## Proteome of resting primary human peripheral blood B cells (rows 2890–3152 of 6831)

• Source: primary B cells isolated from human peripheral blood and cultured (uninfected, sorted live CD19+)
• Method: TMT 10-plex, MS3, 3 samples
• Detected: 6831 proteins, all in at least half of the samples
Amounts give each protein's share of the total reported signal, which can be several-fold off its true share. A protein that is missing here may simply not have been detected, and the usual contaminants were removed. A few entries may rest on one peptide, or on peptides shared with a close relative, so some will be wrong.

| Gene | Protein | Abundance (ppm) | Seen in |
| --- | --- | --- | --- |
| COQ5 | 2-methoxy-6-polyprenyl-1,4-benzoquinol methylase, mitochondrial | 88 | 3/3 |
| RBM42 | RNA-binding protein 42 | 88 | 3/3 |
| DENND1A | DENN domain-containing protein 1A | 88 | 3/3 |
| RPS27A | Ubiquitin-ribosomal protein eS31 fusion protein | 88 | 3/3 |
| MKRN2 | E3 ubiquitin-protein ligase makorin-2 | 88 | 3/3 |
| BACH2 | Transcription regulator protein BACH2 | 88 | 2/3 |
| PRKD3 | Serine/threonine-protein kinase D3 | 88 | 3/3 |
| NDUFA13 | NADH dehydrogenase [ubiquinone] 1 alpha subcomplex subunit 13 | 88 | 3/3 |
| LACTB2 | Endoribonuclease LACTB2 | 88 | 3/3 |
| DUS3L | tRNA-dihydrouridine(47) synthase [NAD(P)(+)]-like | 88 | 3/3 |
| NOP9 | Nucleolar protein 9 | 88 | 3/3 |
| TMEM30A | Cell cycle control protein 50A | 88 | 3/3 |
| COX5A | Cytochrome c oxidase subunit 5A, mitochondrial | 88 | 3/3 |
| CDS2 | Phosphatidate cytidylyltransferase 2 | 87 | 3/3 |
| NPLOC4 | Nuclear protein localization protein 4 homolog | 87 | 3/3 |
| RALB | Ras-related protein Ral-B | 87 | 3/3 |
| DBI | Acyl-CoA-binding protein | 87 | 3/3 |
| MEF2C | Myocyte-specific enhancer factor 2C | 87 | 3/3 |
| ZNF48 | Zinc finger protein 48 | 87 | 3/3 |
| POC1B | POC1 centriolar protein homolog B | 87 | 3/3 |
| PPAT | Amidophosphoribosyltransferase | 87 | 3/3 |
| ACSL5 | Long-chain-fatty-acid--CoA ligase 5 | 87 | 3/3 |
| OMA1 | Metalloendopeptidase OMA1, mitochondrial | 87 | 3/3 |
| SPTY2D1 | Protein SPT2 homolog | 87 | 3/3 |
| STAMBP | STAM-binding protein | 87 | 3/3 |
| EXOSC6 | Exosome complex component MTR3 | 87 | 3/3 |
| YEATS4 | YEATS domain-containing protein 4 | 87 | 3/3 |
| ITPRIP | Inositol 1,4,5-trisphosphate receptor-interacting protein | 87 | 3/3 |
| PEAK1 | Inactive tyrosine-protein kinase PEAK1 | 87 | 3/3 |
| SCLY | Selenocysteine lyase | 87 | 3/3 |
| TAPT1 | Transmembrane anterior posterior transformation protein 1 homolog | 86 | 3/3 |
| RPUSD2 | Pseudouridylate synthase RPUSD2 | 86 | 3/3 |
| CSTF2 | Cleavage stimulation factor subunit 2 | 86 | 3/3 |
| CSNK2B | Casein kinase II subunit beta | 86 | 3/3 |
| PPFIA1 | Liprin-alpha-1 | 86 | 3/3 |
| MAPK3 | Mitogen-activated protein kinase 3 | 86 | 3/3 |
| UQCRFS1P1 | Putative cytochrome b-c1 complex subunit Rieske-like protein 1 | 86 | 3/3 |
| CARHSP1 | Calcium-regulated heat-stable protein 1 | 86 | 3/3 |
| LILRB1 | Leukocyte immunoglobulin-like receptor subfamily B member 1 | 86 | 3/3 |
| PARP2 | Poly [ADP-ribose] polymerase 2 | 86 | 3/3 |
| RPL36 | Large ribosomal subunit protein eL36 | 86 | 3/3 |
| DNMBP | Dynamin-binding protein | 86 | 3/3 |
| ZNF592 | Zinc finger protein 592 | 86 | 3/3 |
| GCLM | Glutamate--cysteine ligase regulatory subunit | 86 | 3/3 |
| CTBP2 | C-terminal-binding protein 2 | 86 | 3/3 |
| GMFB | Glia maturation factor beta | 86 | 3/3 |
| SLC44A2 | Choline transporter-like protein 2 | 86 | 3/3 |
| USP25 | Ubiquitin carboxyl-terminal hydrolase 25 | 86 | 3/3 |
| COPS7B | COP9 signalosome complex subunit 7b | 86 | 3/3 |
| KAT2A | Histone acetyltransferase KAT2A | 86 | 3/3 |
| UBFD1 | Ubiquitin domain-containing protein UBFD1 | 86 | 3/3 |
| KPNA4 | Importin subunit alpha-3 | 86 | 3/3 |
| PSMB1 | Proteasome subunit beta type-1 | 86 | 3/3 |
| PDCD10 | Programmed cell death protein 10 | 86 | 3/3 |
| TRAPPC10 | Trafficking protein particle complex subunit 10 | 86 | 3/3 |
| POLR1G | DNA-directed RNA polymerase I subunit RPA34 | 86 | 3/3 |
| NKAP | NF-kappa-B-activating protein | 85 | 3/3 |
| ATR | Serine/threonine-protein kinase ATR | 85 | 3/3 |
| CNNM4 | Metal transporter CNNM4 | 85 | 3/3 |
| GALK1 | Galactokinase | 85 | 3/3 |
| POLR2C | DNA-directed RNA polymerase II subunit RPB3 | 85 | 3/3 |
| TBRG4 | FAST kinase domain-containing protein 4 | 85 | 3/3 |
| FAM76A | Protein FAM76A | 85 | 3/3 |
| BDH2 | Dehydrogenase/reductase SDR family member 6 | 85 | 3/3 |
| OBI1 | ORC ubiquitin ligase 1 | 85 | 3/3 |
| ATAD2 | ATPase family AAA domain-containing protein 2 | 85 | 3/3 |
| TARS3 | Threonine--tRNA ligase 2, cytoplasmic | 85 | 3/3 |
| CDK17 | Cyclin-dependent kinase 17 | 85 | 3/3 |
| TATDN1 | Deoxyribonuclease TATDN1 | 85 | 3/3 |
| MTMR12 | Myotubularin-related protein 12 | 85 | 3/3 |
| CCR6 | C-C chemokine receptor type 6 | 85 | 3/3 |
| TRMT6 | tRNA (adenine(58)-N(1))-methyltransferase non-catalytic subunit TRM6 | 85 | 3/3 |
| SH2D3C | SH2 domain-containing protein 3C | 85 | 3/3 |
| SAP30BP | SAP30-binding protein | 85 | 3/3 |
| TGS1 | Trimethylguanosine synthase | 85 | 3/3 |
| TTN | Titin | 85 | 3/3 |
| TASOR2 | Protein TASOR 2 | 85 | 3/3 |
| PIP4P1 | Type 1 phosphatidylinositol 4,5-bisphosphate 4-phosphatase | 85 | 3/3 |
| PIGS | GPI-anchor transamidase component PIGS | 85 | 3/3 |
| MRPS18B | Small ribosomal subunit protein mS40 | 85 | 3/3 |
| CTSA | Lysosomal protective protein | 85 | 3/3 |
| RELB | Transcription factor RelB | 85 | 3/3 |
| HEBP2 | Heme-binding protein 2 | 85 | 3/3 |
| CTPS1 | CTP synthase 1 | 85 | 3/3 |
| NUDCD3 | NudC domain-containing protein 3 | 85 | 3/3 |
| MRPS26 | Small ribosomal subunit protein mS26 | 85 | 3/3 |
| PPP1R2 | Protein phosphatase inhibitor 2 | 85 | 3/3 |
| MRPL45 | Large ribosomal subunit protein mL45 | 85 | 3/3 |
| TXNDC12 | Thioredoxin domain-containing protein 12 | 85 | 3/3 |
| VTI1A | Vesicle transport through interaction with t-SNAREs homolog 1A | 85 | 3/3 |
| PXK | PX domain-containing protein kinase-like protein | 85 | 3/3 |
| ACSL3 | Fatty acid CoA ligase Acsl3 | 84 | 3/3 |
| RESF1 | Retroelement silencing factor 1 | 84 | 3/3 |
| GFM2 | Ribosome-releasing factor 2, mitochondrial | 84 | 3/3 |
| SUN1 | SUN domain-containing protein 1 | 84 | 3/3 |
| OSBPL9 | Oxysterol-binding protein-related protein 9 | 84 | 3/3 |
| BUD31 | Protein BUD31 homolog | 84 | 3/3 |
| PREPL | Prolyl endopeptidase-like | 84 | 3/3 |
| RPS6KA4 | Ribosomal protein S6 kinase alpha-4 | 84 | 3/3 |
| HEXA | Beta-hexosaminidase subunit alpha | 84 | 3/3 |
| PUM3 | Pumilio homolog 3 | 84 | 3/3 |
| ABI2 | Abl interactor 2 | 84 | 3/3 |
| MTMR14 | Phosphatidylinositol-3,5-bisphosphate 3-phosphatase MTMR14 | 84 | 3/3 |
| USP4 | Ubiquitin carboxyl-terminal hydrolase 4 | 84 | 3/3 |
| GALNT7 | N-acetylgalactosaminyltransferase 7 | 84 | 3/3 |
| ATP6V1H | V-type proton ATPase subunit H | 84 | 3/3 |
| SEC24B | Protein transport protein Sec24B | 84 | 3/3 |
| NUDT3 | Diphosphoinositol polyphosphate phosphohydrolase 1 | 84 | 3/3 |
| COPS8 | COP9 signalosome complex subunit 8 | 84 | 3/3 |
| GNPAT | Dihydroxyacetone phosphate acyltransferase | 84 | 3/3 |
| ERGIC1 | Endoplasmic reticulum-Golgi intermediate compartment protein 1 | 84 | 3/3 |
| AGPS | Alkyldihydroxyacetonephosphate synthase, peroxisomal | 84 | 3/3 |
| MRPL22 | Large ribosomal subunit protein uL22m | 84 | 3/3 |
| RB1CC1 | RB1-inducible coiled-coil protein 1 | 83 | 3/3 |
| NAXD | ATP-dependent (S)-NAD(P)H-hydrate dehydratase | 83 | 3/3 |
| VAPB | Vesicle-associated membrane protein-associated protein B/C | 83 | 3/3 |
| NCOA7 | Nuclear receptor coactivator 7 | 83 | 3/3 |
| HS1BP3 | HCLS1-binding protein 3 | 83 | 3/3 |
| MRPL3 | Large ribosomal subunit protein uL3m | 83 | 3/3 |
| CAMSAP1 | Calmodulin-regulated spectrin-associated protein 1 | 83 | 3/3 |
| MTERF4 | Transcription termination factor 4, mitochondrial | 83 | 3/3 |
| RAB6A | Ras-related protein Rab-6A | 83 | 3/3 |
| SPTLC2 | Serine palmitoyltransferase 2 | 83 | 3/3 |
| FLAD1 | FAD synthase | 83 | 3/3 |
| PI4KB | Phosphatidylinositol 4-kinase beta | 83 | 3/3 |
| ALAD | Delta-aminolevulinic acid dehydratase | 83 | 3/3 |
| RGL2 | Ral guanine nucleotide dissociation stimulator-like 2 | 83 | 3/3 |
| TERF1 | Telomeric repeat-binding factor 1 | 83 | 3/3 |
| UBXN6 | UBX domain-containing protein 6 | 83 | 3/3 |
| TCF3 | Transcription factor E2-alpha | 83 | 3/3 |
| PSMD14 | 26S proteasome non-ATPase regulatory subunit 14 | 83 | 3/3 |
| NDUFA8 | NADH dehydrogenase [ubiquinone] 1 alpha subcomplex subunit 8 | 83 | 3/3 |
| TBC1D17 | TBC1 domain family member 17 | 83 | 3/3 |
| PIK3CG | Phosphatidylinositol 4,5-bisphosphate 3-kinase catalytic subunit gamma isoform | 83 | 3/3 |
| HMBS | Porphobilinogen deaminase | 83 | 3/3 |
| H2AC7 | Histone H2A type 1-D | 83 | 3/3 |
| DOCK7 | Dedicator of cytokinesis protein 7 | 83 | 3/3 |
| CCDC186 | Coiled-coil domain-containing protein 186 | 83 | 3/3 |
| HOOK1 | Protein Hook homolog 1 | 83 | 3/3 |
| RABL3 | Rab-like protein 3 | 83 | 3/3 |
| PPA1 | Inorganic pyrophosphatase | 83 | 3/3 |
| CDC23 | Cell division cycle protein 23 homolog | 83 | 3/3 |
| RLF | Zinc finger protein Rlf | 82 | 3/3 |
| UBE2V2 | Ubiquitin-conjugating enzyme E2 variant 2 | 82 | 3/3 |
| URB1 | Nucleolar pre-ribosomal-associated protein 1 | 82 | 3/3 |
| GPD1L | Glycerol-3-phosphate dehydrogenase 1-like protein | 82 | 3/3 |
| ZCCHC17 | Zinc finger CCHC domain-containing protein 17 | 82 | 3/3 |
| RPS15A | Small ribosomal subunit protein uS8 | 82 | 3/3 |
| POLD3 | DNA polymerase delta subunit 3 | 82 | 3/3 |
| SYF2 | Pre-mRNA-splicing factor SYF2 | 82 | 3/3 |
| SDR39U1 | Epimerase family protein SDR39U1 | 82 | 3/3 |
| TRIR | Telomerase RNA component interacting RNase | 82 | 3/3 |
| RAB21 | Ras-related protein Rab-21 | 82 | 3/3 |
| POLR3D | DNA-directed RNA polymerase III subunit RPC4 | 82 | 3/3 |
| PDXP | Chronophin | 82 | 3/3 |
| NDUFA9 | NADH dehydrogenase [ubiquinone] 1 alpha subcomplex subunit 9, mitochondrial | 82 | 3/3 |
| ADAM10 | Disintegrin and metalloproteinase domain-containing protein 10 | 82 | 3/3 |
| DNAJC2 | DnaJ homolog subfamily C member 2 | 82 | 3/3 |
| ERCC4 | DNA repair endonuclease XPF | 82 | 3/3 |
| APOL3 | Apolipoprotein L3 | 82 | 3/3 |
| NELFCD | Negative elongation factor C/D | 82 | 3/3 |
| ELL | RNA polymerase II elongation factor ELL | 82 | 3/3 |
| ETS1 | Protein C-ets-1 | 82 | 3/3 |
| AFG1L | AFG1-like ATPase | 82 | 3/3 |
| EIF2A | Eukaryotic translation initiation factor 2A | 82 | 3/3 |
| TTC27 | Tetratricopeptide repeat protein 27 | 82 | 3/3 |
| ZNF217 | Zinc finger protein 217 | 82 | 3/3 |
| KIF5A | Kinesin heavy chain isoform 5A | 82 | 3/3 |
| ABCF3 | ATP-binding cassette sub-family F member 3 | 82 | 3/3 |
| RPS29 | Small ribosomal subunit protein uS14 | 82 | 3/3 |
| TOR4A | Torsin-4A | 82 | 3/3 |
| CSNK2A2 | Casein kinase II subunit alpha' | 82 | 3/3 |
| RAB10 | Ras-related protein Rab-10 | 81 | 3/3 |
| PTDSS1 | Phosphatidylserine synthase 1 | 81 | 3/3 |
| VAMP7 | Vesicle-associated membrane protein 7 | 81 | 3/3 |
| GCLC | Glutamate--cysteine ligase catalytic subunit | 81 | 3/3 |
| CD55 | Complement decay-accelerating factor | 81 | 3/3 |
| CREBRF | CREB3 regulatory factor | 81 | 3/3 |
| NELFE | Negative elongation factor E | 81 | 3/3 |
| TAF3 | Transcription initiation factor TFIID subunit 3 | 81 | 3/3 |
| RPS19BP1 | Active regulator of SIRT1 | 81 | 3/3 |
| IVNS1ABP | Influenza virus NS1A-binding protein | 81 | 3/3 |
| RSRC1 | Serine/Arginine-related protein 53 | 81 | 3/3 |
| R3HCC1L | Coiled-coil domain-containing protein R3HCC1L | 81 | 3/3 |
| SECISBP2L | Selenocysteine insertion sequence-binding protein 2-like | 81 | 3/3 |
| RPS8 | Small ribosomal subunit protein eS8 | 81 | 3/3 |
| SDF2 | Stromal cell-derived factor 2 | 81 | 3/3 |
| MRGBP | MRG/MORF4L-binding protein | 81 | 3/3 |
| WDR18 | WD repeat-containing protein 18 | 81 | 3/3 |
| INTS9 | Integrator complex subunit 9 | 81 | 3/3 |
| LPCAT1 | Lysophosphatidylcholine acyltransferase 1 | 81 | 3/3 |
| ENO2 | Gamma-enolase | 81 | 3/3 |
| CDYL | Chromodomain Y-like protein | 81 | 3/3 |
| MRPL47 | Large ribosomal subunit protein uL29m | 81 | 3/3 |
| CHM | Rab proteins geranylgeranyltransferase component A 1 | 81 | 3/3 |
| NAP1L1 | Nucleosome assembly protein 1-like 1 | 81 | 3/3 |
| SCAMP3 | Secretory carrier-associated membrane protein 3 | 81 | 3/3 |
| TOMM34 | Mitochondrial import receptor subunit TOM34 | 81 | 3/3 |
| PKIG | cAMP-dependent protein kinase inhibitor gamma | 81 | 3/3 |
| ACAA1 | 3-ketoacyl-CoA thiolase, peroxisomal | 81 | 3/3 |
| ELP1 | Elongator complex protein 1 | 81 | 3/3 |
| DDX51 | ATP-dependent RNA helicase DDX51 | 81 | 3/3 |
| ZBTB21 | Zinc finger and BTB domain-containing protein 21 | 81 | 3/3 |
| KDM6A | Lysine-specific demethylase 6A | 81 | 3/3 |
| RHOA | Transforming protein RhoA | 80 | 3/3 |
| NEIL1 | Endonuclease 8-like 1 | 80 | 3/3 |
| ARMC6 | Armadillo repeat-containing protein 6 | 80 | 3/3 |
| BOLA2 | BolA-like protein 2 | 80 | 3/3 |
| VPS26B | Vacuolar protein sorting-associated protein 26B | 80 | 3/3 |
| PEX1 | Peroxisomal ATPase PEX1 | 80 | 3/3 |
| ELF1 | ETS-related transcription factor Elf-1 | 80 | 3/3 |
| DPP7 | Dipeptidyl peptidase 2 | 80 | 3/3 |
| ATP6V0D1 | V-type proton ATPase subunit d 1 | 80 | 3/3 |
| GALNT1 | Polypeptide N-acetylgalactosaminyltransferase 1 | 80 | 3/3 |
| RHOT1 | Mitochondrial Rho GTPase 1 | 80 | 3/3 |
| GORASP2 | Golgi reassembly-stacking protein 2 | 80 | 3/3 |
| BTF3 | Transcription factor BTF3 | 80 | 3/3 |
| TFG | Protein TFG | 80 | 3/3 |
| BRIX1 | Ribosome biogenesis protein BRX1 homolog | 80 | 3/3 |
| POLR2M | DNA-directed RNA polymerase II subunit GRINL1A | 80 | 3/3 |
| PLPBP | Pyridoxal phosphate homeostasis protein | 80 | 3/3 |
| TRAPPC4 | Trafficking protein particle complex subunit 4 | 80 | 3/3 |
| ARB2A | Cotranscriptional regulator ARB2A | 80 | 2/3 |
| SEMA7A | Semaphorin-7A | 80 | 3/3 |
| KRIT1 | Krev interaction trapped protein 1 | 80 | 3/3 |
| PHC2 | Polyhomeotic-like protein 2 | 80 | 3/3 |
| TRMT1 | tRNA (guanine(26)-N(2))-dimethyltransferase | 80 | 3/3 |
| MRPL49 | Large ribosomal subunit protein mL49 | 80 | 3/3 |
| EIF4H | Eukaryotic translation initiation factor 4H | 80 | 3/3 |
| ABCD3 | ATP-binding cassette sub-family D member 3 | 80 | 3/3 |
| RBCK1 | RanBP-type and C3HC4-type zinc finger-containing protein 1 | 80 | 3/3 |
| ZFYVE26 | Zinc finger FYVE domain-containing protein 26 | 80 | 3/3 |
| PPP6R2 | Serine/threonine-protein phosphatase 6 regulatory subunit 2 | 80 | 3/3 |
| IFI35 | Interferon-induced 35 kDa protein | 80 | 3/3 |
| SPI1 | Transcription factor PU.1 | 80 | 3/3 |
| R3HDM1 | R3H domain-containing protein 1 | 80 | 3/3 |
| MYCBP | c-Myc-binding protein | 80 | 3/3 |
| RALGAPB | Ral GTPase-activating protein subunit beta | 80 | 3/3 |
| ACSL1 | Long-chain-fatty-acid--CoA ligase 1 | 80 | 3/3 |
| KMT2B | Histone-lysine N-methyltransferase 2B | 80 | 3/3 |
| MED8 | Mediator of RNA polymerase II transcription subunit 8 | 80 | 3/3 |
| PITPNM1 | Membrane-associated phosphatidylinositol transfer protein 1 | 80 | 3/3 |
| NIT2 | Omega-amidase NIT2 | 79 | 3/3 |
| PHF11 | PHD finger protein 11 | 79 | 3/3 |
| NDUFAF2 | NADH dehydrogenase [ubiquinone] 1 alpha subcomplex assembly factor 2 | 79 | 3/3 |
| SEC22B | Vesicle-trafficking protein SEC22b | 79 | 3/3 |
| EIF2AK4 | eIF-2-alpha kinase GCN2 | 79 | 3/3 |
| GATD1 | Glutamine amidotransferase-like class 1 domain-containing protein 1 | 79 | 3/3 |
| JADE2 | E3 ubiquitin-protein ligase Jade-2 | 79 | 3/3 |
| HSPBP1 | Hsp70-binding protein 1 | 79 | 3/3 |
| TP53RK | EKC/KEOPS complex subunit TP53RK | 79 | 3/3 |
| NTPCR | Cancer-related nucleoside-triphosphatase | 79 | 3/3 |
| MECR | Enoyl-[acyl-carrier-protein] reductase, mitochondrial | 79 | 3/3 |
| STK11IP | Serine/threonine-protein kinase 11-interacting protein | 79 | 3/3 |
| ZC3H12A | Endoribonuclease ZC3H12A | 79 | 3/3 |
| BNIP2 | BCL2/adenovirus E1B 19 kDa protein-interacting protein 2 | 79 | 3/3 |
| SENP3 | Sentrin-specific protease 3 | 79 | 3/3 |
| MCU | Calcium uniporter protein, mitochondrial | 79 | 3/3 |
| HPS3 | BLOC-2 complex member HPS3 | 79 | 3/3 |
| CHD1L | Chromodomain-helicase-DNA-binding protein 1-like | 79 | 3/3 |
| CNOT2 | CCR4-NOT transcription complex subunit 2 | 79 | 3/3 |
| COPS6 | COP9 signalosome complex subunit 6 | 79 | 3/3 |
| USF1 | Upstream stimulatory factor 1 | 79 | 3/3 |